Putative hypoxanthine phosphoribosyltransferase (hpt) in Pseudomonas aeruginosa

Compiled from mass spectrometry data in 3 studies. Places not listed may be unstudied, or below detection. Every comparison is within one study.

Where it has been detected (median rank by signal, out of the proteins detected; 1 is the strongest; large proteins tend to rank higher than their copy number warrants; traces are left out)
• pellicle biofilm — no. 380 of 1800 (1 study)
• cultured cells — no. 1300 of 2700 (3 studies, 160 to 1800)

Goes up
• Pseudomonas aeruginosa UCBPP-PA14 cells in MOPS minimal medium | nutrient-replete growth vs 48 h nitrogen starvation | 1.9x (n=4)